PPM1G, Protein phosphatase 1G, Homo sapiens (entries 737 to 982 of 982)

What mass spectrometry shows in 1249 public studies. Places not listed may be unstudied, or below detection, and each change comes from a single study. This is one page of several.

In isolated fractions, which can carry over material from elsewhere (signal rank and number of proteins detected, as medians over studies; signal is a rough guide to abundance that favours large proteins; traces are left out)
fibroblasts, cytosol (Homo sapiens with Murine respirovirus): #420 of 5900 (1 study)
fibroblasts, cytosol: #450 of 6100 (1 study)
U2OS cells, nucleus: #370 of 3100 (1 study)
MIA PaCa-2 cells, soluble fraction: #310 of 2000 (1 study)
HCT116 cells, cytoplasm: #380 of 3000 (2 studies, 330 to 430)
HEK293F cells, cytosol: #380 of 2900 (1 study)
naive pluripotent stem cells, chromatin: #540 of 5600 (1 study)
SHEP21N cells, membranes: #410 of 3200 (1 study)
HEK293 cells, soluble fraction: #500 of 4300 (1 study)
HEK293 cells, cytosol: #480 of 3500 (1 study)
HEK293F cells, cytoplasm: #620 of 5700 (1 study)
SU-DHL-5 cells, chromatin: #490 of 3400 (1 study)
MDA-MB-231 cells, cytosol: #560 of 4200 (1 study)
MHCC97L cells, culture medium: #300 of 1100 (1 study)
U937 cells, culture medium: #420 of 2100 (1 study)
BEAS-2B cells, cytoplasm: #600 of 3800 (1 study)
MIA PaCa-2 cells, culture medium: #490 of 2600 (2 studies, 440 to 540)
MDA-MB-231 cells, membranes: #670 of 4300 (1 study)
KM12L4a cells, culture medium: #550 of 2700 (1 study)
kidney tubulointerstitium, extracellular matrix-enriched fraction: #420 of 1500 (1 study)
HCC4018 cells, culture medium: #420 of 1500 (1 study)
LS1034 cells, culture medium: #840 of 5700 (1 study)
AMO-1 cells, cell surface: #640 of 3300 (1 study)
MCF-7 cells, extracellular vesicles: #510 of 2000 (2 studies, 460 to 560)
BLaER1 cells, chromatin: #820 of 4800 (1 study)
IMR-90 cells, soluble fraction: #1000 of 7100 (1 study)
KG-1a cells, SMA-resistant membranes: #630 of 2700 (1 study)
P493-6 cells, membranes: #640 of 2700 (1 study)
pancreatic ductal adenocarcinoma cells, secretome: #680 of 3100 (1 study)
RKO cells, culture medium: #600 of 2200 (1 study)
HCT116 cells, nucleus: #830 of 4100 (2 studies, 810 to 850)
HEK293 cells, nucleoplasm: #760 of 3400 (1 study)
MDA-MB-231 cells, nucleus: #910 of 4600 (1 study)
HNSCC cell lines, culture medium: #740 of 3000 (1 study)
glioblastoma cells, culture medium: #660 of 2300 (1 study)
HEK293T cells, microsomes: #1100 of 6400 (1 study)
SW480 cells, culture medium: #870 of 3700 (2 studies, 660 to 1100)
HCT116 cells, culture medium: #710 of 2500 (1 study)
PANC-1 cells, culture medium: #780 of 2800 (1 study)
fibroblasts, nucleus: #1200 of 6600 (1 study)
NB-EBC1 cells, plasma membrane: #1000 of 5000 (1 study)
HEK293F cells, nucleus: #1100 of 5100 (1 study)
Jurkat cells, extracellular vesicles: #1100 of 4600 (1 study)
A549 cells, early endosomes (Homo sapiens with Influenza A virus): #1400 of 7400 (1 study)
NBL-S cells, plasma membrane: #1200 of 4800 (1 study)
kidney organoids, cellular fraction: #1100 of 4100 (1 study)
neuroblastoma xenograft, plasma membrane: #1100 of 4400 (1 study)
engineered vascular tissue, soluble extract: #1600 of 8100 (1 study)
fibroblasts, nucleus (Homo sapiens with Murine respirovirus): #1500 of 6600 (1 study)
metastatic melanoma tissue, extracellular vesicles: #1700 of 6000 (1 study)
A549 cells, late endosomes (Homo sapiens with Influenza A virus): #2000 of 7200 (1 study)

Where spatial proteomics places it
cytosol: U2OS cells, Flp-In 293 cells, HEK293 cells, SGBS adipocytes, THP-1 cells, HaCaT cells, CFBE41o- cells, A549 cells

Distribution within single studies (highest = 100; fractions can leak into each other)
induced pluripotent stem cells 100, neural progenitor cells 62, cortical neurons 30
liver sinusoidal endothelial cells 100, Kupffer cells 98, hepatic stellate cells 58, hepatocytes 12
induced pluripotent stem cells 100, embryoid bodies 93, foreskin fibroblasts 47
BV-173 cells cell surface 100, SUP-B15 cells cell surface 58, KOPN-8 cells cell surface 58, SEM cells cell surface 44, down to BEL-1 cells cell surface 21
NB4 cells 100, OCI-AML3 cells 83, SIG-M5 cells 80, PL-21 cells 76, down to UT-7 cells 42
A375 cells 100, RPMI-7951 cells 70, SH-4 cells 52, G-361 cells 51, down to SK-MEL-3 cells 47
COR-L24 cells 100, SU.86.86 cells 94, TT cells 59, KYSE-270 cells 30
2102Ep cells 100, embryonic stem cells 25, foreskin fibroblasts 3
HFE cells 100, NUGC cells 85, MKN cells 49
fractions of trophectoderm stem cells: whole 100
HuH-6 cells 100, HLF cells 96, HLE cells 92, HepG2 cells 79, down to SNU-387 cells 46
MIA PaCa-2 cells 100, Panc 10.05 cells 94, HPAC cells 77, PANC-1 cells 71, down to SW1990 cells 41
Huh-6 cells 100, HLF cells 95, HLE cells 92, PH5CH-LTm cells 90, down to SNU-387 cells 46
NCI-H23 cells culture medium 100, NCI-H1975 cells culture medium 44, NCI-H1437 cells culture medium 40
PANC-1 cells 100, PANC-1 and stellate cell co-culture 89, pancreatic stellate cells 7
PANC-1 cells 100, PANC-1 and stellate cell co-culture 83, pancreatic stellate cells 40
A2780 cells 100, IGROV1 cells 94, ES-2 cells 89, CaOV3 cells 80, down to KURAMOCHI cells 49
fractions of neural stem cells: cytosol 100, whole 88, nucleus 28
fractions of HEK293T cells: whole 100, microsomes 59, REEP5-positive ER membrane vesicles 35
fractions of HEK293T cells: whole 100, microsomes 52, SEC61b-positive ER membrane vesicles 38
fractions of MDA-MB-231 cells: large extracellular vesicles 100, small extracellular vesicles 40, blebbisomes 15, motile vesicles 10

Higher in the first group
human A1847 ovarian cancer cells | dBET6-resistant vs parental | 1.5x (n=4)
primary human brain astrocytes cultured from healthy cortical tissue | SARS-CoV-2 infection vs mock | 1.3x (n=3)
primary human brain astrocytes cultured from healthy cortical tissue | HIV-1 and SARS-CoV-2 co-infection vs mock | 1.4x (n=3)
primary B cells isolated from human peripheral blood and cultured | EBV infection (2 days) vs uninfected | 1.4x (n=3)
primary B cells isolated from human peripheral blood and cultured | EBV infection (4 days) vs uninfected | 2.2x (n=3)
primary B cells isolated from human peripheral blood and cultured | EBV infection (7 days) vs uninfected | 2.1x (n=3)
primary B cells isolated from human peripheral blood and cultured | EBV infection (14 days) vs uninfected | 1.7x (n=3)
surgically resected breast tissue from patients with triple-negative breast cancer | triple-negative breast tumor vs matched adjacent non-tumor tissue | 1.5x (n=9)
human Calu-3 cells | SARS-CoV-2 infection (24 h) vs mock | 1.5x (n=3)
colon tissue from colorectal cancer patients | colorectal cancer tumor vs adjacent normal tissue | 1.8x (n=45)
colorectal adenocarcinoma tissue of colorectal cancer patients vs colonic mucosa of colorectal cancer patients | colorectal adenocarcinoma vs matched benign colonic mucosa | 1.6x (n=15)
microdissected parenchymal regions of pancreas from pancreatic ductal adenocarcinoma patients | neoplastic parenchyma vs histologically healthy acinar parenchyma | 1.9x (n=9)
laser-microdissected epithelial cells from human fallopian tube lesions and high-grade serous carcinoma | invasive carcinoma vs FOXJ1-negative epithelium | 1.8x (n=6)
patient-derived GNS166 glioma stem cells cultured as adherent neural stem cell cultures | 5 µM FRB44 vs untreated | 1.6x (n=4)
patient-derived GNS166 glioma stem cells cultured as adherent neural stem cell cultures | 5 µM FRB56 vs untreated | 1.6x (n=4)
crude chromatin fraction of human HEK293 cells | heat shock vs control | 6.2x (n=3)
crude chromatin fraction of human HEK293 cells | heat shock followed by recovery vs control | 5.2x (n=3)
hepatic progenitor cells (day 9 of differentiation) derived from human embryonic stem cells | HNF4A DNA-binding domain deletion vs wild type, at day 9 | 1.6x (n=4)
human HT-29 colorectal adenocarcinoma cells | 25 µM mitragynine (24 h) vs DMSO vehicle | 1.6x (n=5)
human induced pluripotent stem cells 201B7 vs human dermal fibroblasts HDF1388 in culture | iPSC 201B7 vs parental dermal fibroblasts | 2.9x (n=3)
small extracellular vesicles from the supernatant of human iPSC-derived astrocytes | JC polyomavirus infection (day 14) vs mock infection | 6x (n=4)
small extracellular vesicles from the supernatant of human iPSC-derived astrocytes | JC polyomavirus infection (day 21) vs mock infection | 9.6x (n=4)
small extracellular vesicles from the supernatant of human iPSC-derived astrocytes | JC polyomavirus infection (day 28) vs mock infection | 9.1x (n=4)
liver tissue from patients with hepatocellular carcinoma | hepatocellular carcinoma tumor vs adjacent non-tumor tissue | 3.1x (n=124)
liver tissue of hepatocellular carcinoma patients | hepatocellular carcinoma tumor vs matched adjacent non-tumor tissue | 2.3x (n=8)
immune cell-depleted cell pellets (tumor, hepatocyte and stromal cells) from liver tissue of patients with hepatocellular carcinoma | hepatocellular carcinoma tumor vs adjacent non-tumorous liver | 1.7x (n=29)
RIPA-soluble protein fraction of human liver tissue | severe alcohol-related hepatitis vs healthy liver | 1.5x (n=11)
early-stage non-small cell lung cancer tumours | large cell neuroendocrine carcinoma vs adenocarcinoma | 1.3x (n=10)
laser-microdissected cells from FFPE lymph node tissue of a patient with composite lymphoma | classical Hodgkin lymphoma cells vs small lymphocytic lymphoma cells | 2.1x (n=4, technical repeats)
human MDA-MB-231 breast cancer cells | actinomycin D (18 h) vs untreated | 1.6x (n=5)
human MO3.13 oligodendroglial cell line | PMA (96 h) vs untreated | 2.2x (n=3)
extracellular vesicles secreted by human MOLM-14 acute myeloid leukemia cells | 100 nM crenolanib vs DMSO control | 1.7x (n=3)
extracellular vesicles secreted by human MOLM-14 acute myeloid leukemia cells | 10 nM crenolanib plus 50 nM HPI-1 vs DMSO control | 1.5x (n=3)
formalin-fixed paraffin-embedded pancreas tissue from people | pancreatoblastoma vs normal | 2x (n=9)
human PaTu-8902 pancreatic cancer cells | 5 uM brequinar (7 days) vs DMSO | 1.9x (n=3)
laser-microdissected cells from formalin-fixed prostate tissue of a patient with signet ring cell carcinoma | signet ring carcinoma cells vs non-cancerous epithelial cells | 1.8x (n=3)
human RD embryonal rhabdomyosarcoma cells | STAU1 knockdown vs control | 1.6x (n=3)
human induced pluripotent stem cell-derived retinal pigment epithelium monolayers | 12 h after enzymatic dissociation vs undissociated monolayer | 1.5x (n=3)
human induced pluripotent stem cell-derived retinal pigment epithelium monolayers | 48 h after enzymatic dissociation vs undissociated monolayer | 1.8x (n=3)
chromatin fraction of human U2OS ARH3 knockout cells | olaparib vs DMSO, both ARH3 knockout with 90 min H2O2 | 4.2x (n=4)
human UM-Chor1 chordoma cells expressing Cas9 | TBXT-inhibiting DARPin D4 vs control DARPin E3_5, both with IGFBP3 knockout | 1.6x (n=3)

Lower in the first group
human 1BR3-hTERT immortalized fibroblasts | 6 Gy irradiation (48 h) vs untreated, in PBRM1 knockout cells | 1.6x (n=2)
human A549 lung carcinoma cells (lysate) | actinomycin D + nutlin-3a vs untreated | 1.5x (n=3)
human colorectal cancer patient-derived organoid cells | IKKα knockout vs wild type | 1.6x (n=3)
cortical neurons differentiated from human induced pluripotent stem cells vs neural progenitor cells differentiated from human induced pluripotent stem cells | neurons vs neural progenitor cells | 2x (n=6)
10-week cortical organoids differentiated from human induced pluripotent stem cells vs human induced pluripotent stem cells (UCLiOO017-A-1 line) | cortical organoids (IDMA medium) vs undifferentiated iPSCs | 3.3x (n=3)
10-week cortical organoids differentiated from human induced pluripotent stem cells vs human induced pluripotent stem cells (UCLiOO017-A-1 line) | cortical organoids (BrainPhys medium) vs undifferentiated iPSCs | 6.8x (n=3)
normal human dermal fibroblasts cultured in vitro | conversion into adipocyte-like cells vs non-converted fibroblasts | 1.5x (n=6)
human neocortex-derived neuroepithelial stem cell cultures | 30 days of differentiation vs undifferentiated stem cells | 1.9x (n=3)
human neocortex-derived neuroepithelial stem cell cultures | 60 days of differentiation vs undifferentiated stem cells | 2.4x (n=3)
human neocortex-derived neuroepithelial stem cell cultures | 90 days of differentiation vs undifferentiated stem cells | 3x (n=3)
human neocortex-derived neuroepithelial stem cell cultures | 120 days of differentiation vs undifferentiated stem cells | 2.4x (n=2)
human HCCLM3 hepatocellular carcinoma cells | TGFB1 (10 ng/mL, 48 h) vs untreated | 1.6x (n=3)
human HEK293T cells | chronic heat stress 39 °C for 1 day vs 37 °C, wild type | 1.6x (n=3)
human HEK293T cells | chronic heat stress 39 °C for 4 days vs 37 °C, wild type | 1.8x (n=3)
human HEK293T cells | MG132 vs DMSO in cysteine-free medium | 1.7x (n=4)
human hematopoietic stem cells cultured ex vivo | day 11 vs day 7 of culture | 2.2x (n=4)
human HMC3 microglial cells | narciclasine (24 h) vs DMSO | 1.7x (n=3)
human HMC3 microglial cells | Torin2 (24 h) vs DMSO | 2x (n=3)
human hTERT RPE-1 retinal pigment epithelial cells | ionizing radiation-induced senescence vs proliferating cells | 3.1x (n=4)
human imBMEP-A immortalized bone marrow erythroid progenitor cells | day 7 vs day 0 of differentiation | 2.8x (n=8)
proliferative early-passage human IMR90 lung fibroblasts | serum starvation (0.01% FBS, 1 day) vs complete medium | 1.5x (n=3)
induced hepatocytes differentiated from human iPSCs in culture vs human induced pluripotent stem cells | induced hepatocytes vs iPSCs, both control | 2.1x (n=5)
human hiPSC-derived Ngn2-induced neurons vs human hiPSCs | Ngn2-induced neurons (18 days) vs hiPSCs | 2.8x (n=2)
H9 human embryonic stem cells differentiating into induced neurons by NGN2 induction | day 2 vs day 0 of neuronal differentiation | 1.4x (n=2)
H9 human embryonic stem cells differentiating into induced neurons by NGN2 induction | day 4 vs day 0 of neuronal differentiation | 1.6x (n=2)
H9 human embryonic stem cells differentiating into induced neurons by NGN2 induction | day 6 vs day 0 of neuronal differentiation | 1.7x (n=2)
H9 human embryonic stem cells differentiating into induced neurons by NGN2 induction | day 8 vs day 0 of neuronal differentiation | 1.4x (n=2); this study has 2 more such comparisons
human iPSC-derived NGN2-induced glial-free excitatory neurons (igNeurons) differentiated from iPSCs | 9 days of differentiation vs undifferentiated iPSCs | 1.9x (n=3)
human iPSC-derived NGN2-induced glial-free excitatory neurons (igNeurons) differentiated from iPSCs | day 40 neurons vs undifferentiated iPSCs | 3.3x (n=3)
human iPSC-derived cells carrying doxycycline-inducible NGN2, cultured feeder-free | day 14 of neuronal induction vs undifferentiated iPSCs | 2.1x (n=3)
human iPSC-derived cardiomyocytes | day 60 vs day 5 of maturation, wild type | 2.8x (n=3)
human iPSC-derived cardiomyocytes | day 60 vs day 5 of maturation, cTnC D65A mutant | 4.1x (n=3)
human induced pluripotent stem cells differentiated into keratinocytes in culture | day 17 of differentiation vs day 0 | 2.1x (n=5)
human KOLF2.1J iPSCs differentiated into neurons in culture | day 3 of neuronal differentiation vs undifferentiated iPSCs | 1.5x (n=5)
human KOLF2.1J iPSCs differentiated into neurons in culture | day 7 of neuronal differentiation vs undifferentiated iPSCs | 2.6x (n=5)
human KOLF2.1J iPSCs differentiated into neurons in culture | day 10 of neuronal differentiation vs undifferentiated iPSCs | 2.3x (n=5)
human KOLF2.1J iPSCs differentiated into neurons in culture | day 14 of neuronal differentiation vs undifferentiated iPSCs | 2.6x (n=5); this study has 2 more such comparisons
human NGN3-inducible iPSC-derived neurons (NGN3m line) differentiated in culture | day 5 vs day 0 of doxycycline-induced NGN3 differentiation | 2.7x (n=3)
human NGN3-inducible iPSC-derived neurons (NGN3m line) differentiated in culture | day 5 vs day 3 of doxycycline-induced NGN3 differentiation | 2.1x (n=3)
human Ff-I01 iPSCs differentiated into hepatocyte-like cells in 2D culture | day 7 of differentiation vs day 0 iPSCs | 1.8x (n=3)
human Ff-I01 iPSCs differentiated into hepatocyte-like cells in 2D culture | day 9 of differentiation vs day 0 iPSCs | 1.9x (n=3)
human Ff-I01 iPSCs differentiated into hepatocyte-like cells in 2D culture | day 11 of differentiation vs day 0 iPSCs | 2.4x (n=3)
human Ff-I01 iPSCs differentiated into hepatocyte-like cells in 2D culture | day 13 of differentiation vs day 0 iPSCs | 3.4x (n=3); this study has 2 more such comparisons
human jejunal enteroids derived from adult stem cells | apical-out suspension culture vs Matrigel culture, both in differentiation medium for 6 days | 2.4x (n=4)
NP-40-soluble proteins of human K562 cells | heat shock (0 h recovery) vs mock shock | 2.1x (n=3)
NP-40-soluble proteins of human K562 cells | heat shock (1 h recovery) vs mock shock | 1.8x (n=3)
NP-40-soluble proteins of human K562 cells | heat shock (2 h recovery) vs mock shock | 1.8x (n=3)
NP-40-soluble proteins of human K562 cells | heat shock (3 h recovery) vs mock shock | 1.8x (n=3)
immortalized human KM155C25 skeletal muscle satellite cells | differentiation day 2 (48 h) vs proliferating myoblasts (day -1) | 1.3x (n=3)
immortalized human KM155C25 skeletal muscle satellite cells | differentiation day 3 (72 h) vs proliferating myoblasts (day -1) | 1.4x (n=3)
immortalized human KM155C25 skeletal muscle satellite cells | differentiation day 4 (96 h) vs proliferating myoblasts (day -1) | 1.5x (n=3)
human LNCaP cells grown in charcoal-stripped serum medium | 10 nM R1881 vs ethanol vehicle | 1.5x (n=3)
airway cells laser-microdissected from human lung tissue sections | fibrotic honeycomb airways vs non-fibrotic control airways | 1.8x (n=6)
human MCF10A cells | TGF-β1 (10 days) vs untreated | 1.3x (n=2)
human MCF7 breast cancer cells | long-term estrogen-deprived (LTED) cells in their own estrogen-free medium vs parental cells in normal medium | 1.5x (n=3)
human MCF7 breast cancer cells | long-term estrogen deprivation vs parental regular medium | 1.6x (n=3)
human MDA-MB-231 breast cancer cells | palbociclib (7 days) vs DMSO, in serum-containing medium | 2.2x (n=2)
human MDA-MB-231 breast cancer cells | palbociclib (7 days) vs DMSO, serum-free medium for the last 24 h | 1.9x (n=3)
human MDA-MB-435 cells | CPYPP (10 µM, 24 h) vs untreated | 2.1x (n=2)
WHO grade I meningioma tumour tissue from patients | formalin-fixed paraffin-embedded vs fresh frozen preservation | 1.7x (n=8)
primary human myotubes differentiated in culture from skeletal muscle myoblasts in serum-free medium | day 10 vs day 1 of differentiation, with IGF1 | 1.6x (n=4)
neural progenitor cells differentiated from human induced pluripotent stem cells vs human induced pluripotent stem cells | neural progenitor cells vs pluripotent stem cells | 1.6x (n=6)
pancreatic cells differentiated in vitro from human embryonic stem cell line HUES8 | day 59 duct-like organoids vs day 13 pancreatic progenitors | 1.6x (n=3)
single human PC3 prostate cancer cells | cisplatin-induced drug-resistant cells vs parental | 1.6x (n=72)
human ReNcell neural stem cells differentiated into neurons | day 3 vs day 0 of neuronal induction, 2D culture | 1.6x (n=2)
human ReNcell neural stem cells differentiated into neurons | day 8 vs day 0 of neuronal induction, 2D culture | 1.9x (n=2)
human ReNcell neural stem cells differentiated into neurons | day 18 vs day 0 of neuronal induction, 2D culture | 1.8x (n=2)
human ReNcell neural stem cells differentiated into neurons | day 3 vs day 0 of neuronal induction, 3D culture | 1.5x (n=2); this study has 2 more such comparisons
membrane protein fraction (Triton X-114 detergent phase) of human SHEP21N neuroblastoma cells | 50 nM IMP1088 for 18 h vs DMSO | 1.8x (n=3)
human SH-SY5Y neuroblastoma cells | FT671 vs DMSO, undifferentiated | 1.6x (n=3)
human SH-SY5Y neuroblastoma cells | retinoic acid in 10% FBS for 6 days vs undifferentiated | 2.2x (n=3)
human SH-SY5Y neuroblastoma cells | retinoic acid then retinoic acid plus TPA in 10% FBS for 6 days vs undifferentiated | 1.8x (n=3)
human SH-SY5Y neuroblastoma cells | differentiation for 10 days vs undifferentiated, wild type | 1.9x (n=3)
PMA-differentiated human THP-1 macrophages vs human THP-1 cells | PMA-differentiated M0 macrophages vs undifferentiated THP-1 monocytes | 2.1x (n=3)
human naive pluripotent stem cells differentiated in 2D culture toward trophectoderm | 2% DMSO vs N2B27 medium without DMSO | 1.6x

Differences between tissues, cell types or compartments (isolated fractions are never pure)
Homo sapiens | embryonal carcinoma cells vs foreskin fibroblasts | 41x higher (n=3)
Homo sapiens A549 cells | late vs early endosomes, infected without amphotericin B | 1.7x lower (n=3)
archival FFPE triple-negative breast cancer tissue, laser-microdissected cellular neighborhoods | immune-enriched vs tumor-enriched cellular neighborhood | 1.6x lower (n=4)
Homo sapiens | cancer-associated fibroblasts vs cancer cell lines | 2.2x lower (n=3)
Homo sapiens CD4+ T cells | nucleus vs cytosol, resting cells | 2.8x lower (n=3)
Homo sapiens cultured cells | nucleus vs cytoplasm in mock-infected cells | 7x lower (n=4)
conditioned medium of human DiFi colorectal cancer cells | supermeres vs extracellular vesicle pellet, 2D culture | quantified only in Supermere 2D (n=3)
Homo sapiens | embryonic stem cells vs foreskin fibroblasts | 9.2x higher (n=3)
Homo sapiens | fibroblasts vs embryonic stem cells | 1.7x lower (n=3)
Homo sapiens | fibroblasts vs iPSCs | 2x lower (n=3)
Homo sapiens | foreskin fibroblasts vs H9 embryonic stem cells | 1.7x lower (n=3)
Homo sapiens | foreskin fibroblasts vs HS980 embryonic stem cells | 1.5x lower (n=3)
Homo sapiens HEK293F cells | nuclear fraction vs cytoplasmic fraction | 1.7x lower (n=4)
human HEK293T cells expressing cleavable epitope-tagged REEP5 | microsomes vs cell lysate | 1.7x lower (n=3)
human HEK293T cells expressing cleavable epitope-tagged SEC61b | microsomes vs cell lysate | 2x lower (n=3)
Homo sapiens | hepatic stellate cells vs hepatocytes | 4.1x higher (n=3)
Homo sapiens | HUVECs vs iPSCs | 1.5x higher (n=3)
extracellular vesicles from conditioned medium of human Jurkat cells | 100,000 g pellet vs 10,000 g pellet | 1.7x lower (n=3)
Homo sapiens | KURAMOCHI vs OVSAHO cells | 1.6x lower (n=6)
Homo sapiens | KURAMOCHI vs CAOV3 cells | 1.7x lower (n=6)
Homo sapiens | liver sinusoidal endothelial cells vs hepatocytes | 7x higher (n=3)
Homo sapiens | low-density vs normal-density neutrophils, both from G-CSF-treated donors | 4.7x higher (n=6)
extracellular vesicles from human MDA-MB-231 breast cancer cells | MoVes vs small EVs | 3.8x lower (n=3)
human neural stem cells | nucleus vs whole cell input | 2.9x lower (n=4)
human neural stem cells | nucleus vs cytosol | 3.4x lower (n=4)
Homo sapiens | SCC-25 cells vs HSC-6 cells | 2.4x higher (n=3)
human SW480 colorectal cancer cells | small extracellular vesicles vs cell lysate | quantified only in SW480 lysate (n=3)
human SW620 colorectal cancer cells | small membrane-bound remnants vs cell lysate | quantified only in SW620 lysate (n=3)

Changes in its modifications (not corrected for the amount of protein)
K539 acetylation (O15355): human HAP1 cells | MS-275 (3 µM, 24 h) vs untreated | 1.3x higher (n=3)
S183 phosphorylation (O15355): human PANC-1 pancreatic carcinoma cells | vvDD-IL2 vaccinia virus infection vs mock | 1.7x higher (n=4)
S183 phosphorylation (O15355): human U2OS osteosarcoma cells | ionizing irradiation vs untreated, urea lysis | 30x higher (n=3)
S201 phosphorylation (O15355): human NCI-H358 lung cancer cells | MRTX1257 (72 h) vs DMSO | 2x lower (n=4)
S201 phosphorylation (O15355): human MIA PaCa-2 pancreatic cancer cells | MRTX1257 (24 h) vs DMSO | 2.4x higher (n=4)
S201 phosphorylation (O15355): human OVCAR5 ovarian cancer cells | cisplatin for 24 h vs untreated, V5 control cells | quantified only in V5 cisplatin 24h (n=4)
S201 phosphorylation (O15355): human OVCAR5 ovarian cancer cells | cisplatin for 24 h vs untreated, V5-CT45 cells | quantified only in CT45 cisplatin 24h (n=4)
S201 phosphorylation (O15355): human RPE1 epithelial cells | DYRK1B-SFB overexpression (doxycycline, 36 h) vs DYRK1B control line | 1.5x lower (n=2)
S201 phosphorylation (O15355): human RPE-1 retinal pigment epithelial cells | DYRK1A(WT)-SFB overexpression vs parental | 2.5x lower (n=4)
S201 phosphorylation (O15355): human RPE-1 retinal pigment epithelial cells | kinase-dead DYRK1A(K188R)-SFB vs wild-type DYRK1A-SFB overexpression | 2x higher (n=4)
S325 phosphorylation (O15355): human HepG2 cells | 10% serum (10 min) vs untreated | 51x lower (n=4)
S325 phosphorylation (O15355): human ML-1 cells | 10% serum (10 min) vs untreated | 19x lower (n=4)
S517 phosphorylation (O15355): human BL-2 Burkitt lymphoma cells | 30 min anti-IgM stimulation vs unstimulated, both with DMSO solvent | 2.2x higher (n=2)
S517 phosphorylation (O15355): human HaCaT cells | 10% serum (10 min) vs untreated | 3.1x higher (n=4)
S527 phosphorylation (O15355): human BL-2 Burkitt lymphoma cells | 30 min anti-IgM stimulation vs unstimulated, both with DMSO solvent | 1.9x higher (n=2)
S527 phosphorylation (O15355): human cardiac myocytes (HCM) in culture | 10% serum (10 min) vs untreated | 11x higher (n=4)
S527 phosphorylation (O15355): human D425 medulloblastoma cells | Prostetin (250 nM, 1 h) vs DMSO, both stimulated with bFGF | 2.4x lower (n=3)
S527 phosphorylation (O15355): human DLD-1 cells | 10% serum (10 min) vs untreated | 4.6x higher (n=4)
S527 phosphorylation (O15355): human Jurkat T cells | activation for 15 min vs unstimulated | 4.6x higher (n=3)
S527 phosphorylation (O15355): human Jurkat T cells | activation for 6 h vs unstimulated | 2.8x higher (n=3)
S527 phosphorylation (O15355): human Jurkat T cells | activation for 18 h vs unstimulated | 3.5x higher (n=3)
S527 phosphorylation (O15355): human ML-1 cells | 10% serum (10 min) vs untreated | 2.8x higher (n=4)
S527 phosphorylation (O15355): human RPE1 epithelial cells | DYRK1B-SFB overexpression (doxycycline, 36 h) vs DYRK1B control line | 1.7x higher (n=2)
S537 phosphorylation (O15355): human BL-2 Burkitt lymphoma cells | 30 min anti-IgM stimulation vs unstimulated, both with DMSO solvent | 1.6x lower (n=2)
S537 phosphorylation (O15355): human BT-474 cells | 10% serum (10 min) vs untreated | 4x higher (n=4)
S537 phosphorylation (O15355): human PANC-1 pancreatic carcinoma cells | vvDD-IL2 vaccinia virus infection vs mock | 1.6x lower (n=4)
T199 phosphorylation (O15355): human RPE1 epithelial cells | DYRK1B-SFB overexpression (doxycycline, 36 h) vs DYRK1B control line | 2.1x higher (n=2)
T528 phosphorylation (O15355): human BL-2 Burkitt lymphoma cells | 30 min anti-IgM stimulation vs unstimulated, both with DMSO solvent | 1.7x higher (n=2)
T528 phosphorylation (O15355): human pluripotent stem cells differentiating into cerebral organoids | 4 days vs 0 min of differentiation | 1.3x higher (n=4)